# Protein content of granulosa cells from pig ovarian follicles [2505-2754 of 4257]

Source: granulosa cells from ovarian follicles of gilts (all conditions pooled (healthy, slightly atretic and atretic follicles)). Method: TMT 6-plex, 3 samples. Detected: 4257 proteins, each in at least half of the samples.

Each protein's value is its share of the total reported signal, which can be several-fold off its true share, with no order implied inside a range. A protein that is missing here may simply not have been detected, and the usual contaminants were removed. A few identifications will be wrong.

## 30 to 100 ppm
Gene,Description
A1BG,Alpha-1B-glycoprotein
ABCB1,Uncharacterized protein
ABCD1,Uncharacterized protein
ABHD12,Uncharacterized protein
ACOT4,Uncharacterized protein
ACOX1,Acyl-coenzyme A oxidase
ACSL3,Uncharacterized protein
ADAM10,Disintegrin and metalloproteinase domain-containing protein 10
ADD1,Adducin 1 (Alpha)
ADPRHL2,ADP-ribosylhydrolase ARH3
AGK,Uncharacterized protein
AGPAT1,1-acyl-sn-glycerol-3-phosphate acyltransferase
AGPAT6,1-acylglycerol-3-phosphate O-acyltransferase 6
AMFR,E3 ubiquitin-protein ligase AMFR
ANAPC1,Uncharacterized protein
ARAF,Serine/threonine-protein kinase A-Raf
ARHGEF11,Uncharacterized protein
ARHGEF2,Rho guanine nucleotide exchange factor 2
ATF7,Uncharacterized protein
ATP6V1C1,Uncharacterized protein
BCKDHB,"2-oxoisovalerate dehydrogenase subunit beta, mitochondrial"
BTF3,Transcription factor BTF3
C11orf54,Uncharacterized protein
C11orf68,Uncharacterized protein
C1D,Uncharacterized protein
C9orf64,Uncharacterized protein
CAMK1,Uncharacterized protein
CAMLG,Uncharacterized protein
CARMIL1,Uncharacterized protein
CCNL1,Uncharacterized protein
CD163,Scavenger receptor cysteine-rich type 1 protein M130
CD200,Uncharacterized protein
CDC40,Uncharacterized protein
CDKN1B,Uncharacterized protein
CHCHD4,Uncharacterized protein
CHD1L,Uncharacterized protein
CHD2,Uncharacterized protein
CHMP2A,Uncharacterized protein
CNOT9,Uncharacterized protein
COG4,Conserved oligomeric Golgi complex subunit 4
COL9A2,Uncharacterized protein
COMTD1,Uncharacterized protein
COX7C,"Cytochrome c oxidase subunit 7C, mitochondrial"
CPQ,Carboxypeptidase Q
CRYZ,Quinone oxidoreductase
CSTF2,Uncharacterized protein
CTPS2,CTP synthase
CWC25,Uncharacterized protein
CXXC5,Uncharacterized protein
CYHR1,Uncharacterized protein
DAB2IP,Uncharacterized protein
DACH1,Dachshund family transcription factor 1
DAP3,Uncharacterized protein
DDX47,Uncharacterized protein
DENR,Density-regulated protein
DFFA,Uncharacterized protein
DGCR8,Uncharacterized protein
DHCR24,Uncharacterized protein
DHODH,"Dihydroorotate dehydrogenase (quinone), mitochondrial"
DNAJA4,PDJA1 chaperone
DUSP28,Uncharacterized protein
DYNLT1,Uncharacterized protein
ECH1,Uncharacterized protein
EDEM3,"alpha-1,2-Mannosidase"
EGFR,Receptor protein-tyrosine kinase
EIF2B5,Uncharacterized protein
EIF3K,Eukaryotic translation initiation factor 3 subunit K
EMSY,Uncharacterized protein
ERLEC1,Uncharacterized protein
ETHE1,"Persulfide dioxygenase ETHE1, mitochondrial"
EXOSC4,Uncharacterized protein
EXOSC7,Uncharacterized protein
EZH2,Uncharacterized protein
F1RYL1,Uncharacterized protein
F1SCW5,Uncharacterized protein
F1SNN9,Uncharacterized protein
F1SU00,Uncharacterized protein
FABP3,"Fatty acid-binding protein, heart"
FAM49B,Uncharacterized protein
FBLN5,Uncharacterized protein
FRMD8,Uncharacterized protein
FRZB,Secreted frizzled-related protein 3
GDPD5,Uncharacterized protein
GGH,Uncharacterized protein
GGT1,Glutathione hydrolase 1 proenzyme
GHITM,Uncharacterized protein
GNL3,Uncharacterized protein
GOLPH3L,Uncharacterized protein
GOSR2,Uncharacterized protein
GPALPP1,Uncharacterized protein
GREB1,Growth regulating estrogen receptor binding 1
HTT,Uncharacterized protein
I3L5Z9,NFX1-type zinc finger-containing protein 1
I3L997,Uncharacterized protein
I3LCN0,Uncharacterized protein
I3LE55,Uncharacterized protein
I3LEI3,Uncharacterized protein
I3LIQ2,"3-hydroxyisobutyryl-CoA hydrolase, mitochondrial"
I3LIR0,Polyhomeotic homolog 2
I3LJ13,Uncharacterized protein
I3LLM9,Uncharacterized protein
I3LNH7,Uncharacterized protein
I3LQ54,Uncharacterized protein
I3LRQ6,Ral GTPase-activating protein subunit beta
I3LSM9,TATA-box binding protein associated factor 4
I3LSQ7,Deoxynucleoside triphosphate triphosphohydrolase SAMHD1
I3LUT2,Uncharacterized protein
IAH1,Uncharacterized protein
IMPA1,Inositol monophosphatase 1
IQGAP3,Uncharacterized protein
KDELC2,KDEL motif-containing protein 2
KIF1B,Uncharacterized protein
KIF23,Kinesin-like protein
KIT,Mast/stem cell growth factor receptor Kit
L3MBTL3,Uncharacterized protein
LAMP1,Uncharacterized protein
LCMT1,Uncharacterized protein
LOC100154048,"TLE family member 3, transcriptional corepressor"
LOC100513346,Coronin
LOC100517145,Complement C3
LOC100520004,Uncharacterized protein
LOC100521136,Ubiquitin conjugation factor E4
LOC100521779,Cadherin domain-containing protein
LOC100522692,Dehydrogenase/reductase SDR family member 6
LOC100621067,Uncharacterized protein
LOC100622574,Cartilage-associated protein
LOC100623707,Phosphatidylinositol 3-kinase regulatory subunit alpha isoform 2
LOC100625138,Uncharacterized protein
LOC100625226,Nucleolar GTP-binding protein 1
LOC100625619,Uncharacterized protein
LOC100626654,Dipeptidyl peptidase 3
LOC100626731,Zinc finger protein 852
LOC100738149,Uncharacterized protein
LOC100739263,Uncharacterized protein
LOC100739861,Tight junction-associated protein 1 isoform X1
LOC102160159,Uncharacterized protein
LOC102161299,Uncharacterized protein
LOC106504103,NOC2 like nucleolar associated transcriptional repressor
LOC106505259,Uncharacterized protein
LOC106510104,DDB1 and CUL4 associated factor 6
LTBP3,Uncharacterized protein
LYPLA2,Uncharacterized protein
MACO1,Macoilin
MAOA,Amine oxidase [flavin-containing] A
MAPKAPK2,Uncharacterized protein
MARCH5,Uncharacterized protein
MAZ,Uncharacterized protein
METAP1,Methionine aminopeptidase 1
MMAA,Uncharacterized protein
MORF4L2,Uncharacterized protein
MRPS34,Uncharacterized protein
MTAP,S-methyl-5-thioadenosine phosphorylase
NACC1,Uncharacterized protein
NADK2,"NAD kinase 2, mitochondrial"
NEDD8,Uncharacterized protein
NLE1,Uncharacterized protein
NMRAL1,Uncharacterized protein
NOL11,Uncharacterized protein
NOL8,Nucleolar protein 8
NOTCH2,Neurogenic locus notch homolog protein 2
NPM3,Uncharacterized protein
NR2F2,Uncharacterized protein
NT5DC2,Uncharacterized protein
OCIAD1,Uncharacterized protein
OCRL,Uncharacterized protein
OGFOD3,Uncharacterized protein
ORC4,Origin recognition complex subunit 4
P3H3,Uncharacterized protein
PARD3,Uncharacterized protein
PDGFC,Uncharacterized protein
PDLIM5,Uncharacterized protein
PDXK,Pyridoxal kinase
PEX1,Uncharacterized protein
PEX5,Uncharacterized protein
PFDN6,Uncharacterized protein
PFKP,Uncharacterized protein
PHF23,Uncharacterized protein
PIGS,Uncharacterized protein
PIK3R4,Uncharacterized protein
PM20D2,Uncharacterized protein
POLR2E,Uncharacterized protein
PPIL4,Uncharacterized protein
PPM1B,Uncharacterized protein
PPP2R5A,Uncharacterized protein
PPP4R1,Uncharacterized protein
PPP6R3,Uncharacterized protein
PSMB1,Proteasome subunit beta type
PSMD8,Uncharacterized protein
PSME4,Uncharacterized protein
PSMF1,Uncharacterized protein
PTGR2,Uncharacterized protein
PTPN13,Uncharacterized protein
RAB5A,Ras-related protein Rab-5A
RECK,Uncharacterized protein
RHOG,Uncharacterized protein
RIC8A,Uncharacterized protein
RNASEH2A,Ribonuclease
RPP30,Uncharacterized protein
RSRC2,Uncharacterized protein
SARAF,Uncharacterized protein
SARS2,"Serine--tRNA ligase, mitochondrial"
SEC24D,"SEC24 homolog D, COPII coat complex component"
SETDB1,Uncharacterized protein
SLC30A9,"Solute carrier family 30 (Zinc transporter), member 9"
SMPD2,Uncharacterized protein
SMPD4,Uncharacterized protein
SNF8,Vacuolar-sorting protein SNF8
SNRPC,U1 small nuclear ribonucleoprotein C
SNRPD3,Uncharacterized protein
SNRPG,Uncharacterized protein
SPATS2L,Uncharacterized protein
SPTLC2,Uncharacterized protein
SRA1,Uncharacterized protein
SRCAP,Uncharacterized protein
SSBP1,Single-stranded DNA-binding protein
STK38,Uncharacterized protein
STRN,Uncharacterized protein
STX12,Uncharacterized protein
STXBP3,Uncharacterized protein
SUCO,Uncharacterized protein
SUMO1,Small ubiquitin-related modifier 1
SUMO2/SUMO4,Small ubiquitin-related modifier 2
SYMPK,Uncharacterized protein
SYT2,Uncharacterized protein
TCTN3,Uncharacterized protein
TESC,Uncharacterized protein
TEX10,Uncharacterized protein
TFAP2C,Transcription factor AP-2 gamma (Activating enhancer binding protein 2 gamma)
TM2D3,Uncharacterized protein
TMEM131,Uncharacterized protein
TMEM199,Uncharacterized protein
TMEM256-PLSCR3,Phospholipid scramblase
TMX4,Uncharacterized protein
TOMM22,Uncharacterized protein
TOX4,Uncharacterized protein
TRMT2A,Uncharacterized protein
TUBG1,Tubulin gamma chain
TXNIP,Thioredoxin-interacting protein
UBFD1,Uncharacterized protein
UGP2,UTP--glucose-1-phosphate uridylyltransferase
USP11,Uncharacterized protein
UTP14A,Uncharacterized protein
VKORC1,Uncharacterized protein
VWA8,von Willebrand factor A domain-containing protein 8
WDR73,Uncharacterized protein
YTHDF2,Uncharacterized protein
ZFYVE1,Uncharacterized protein
ZNF281,Uncharacterized protein
ZNF48,Uncharacterized protein
ZNF512,Uncharacterized protein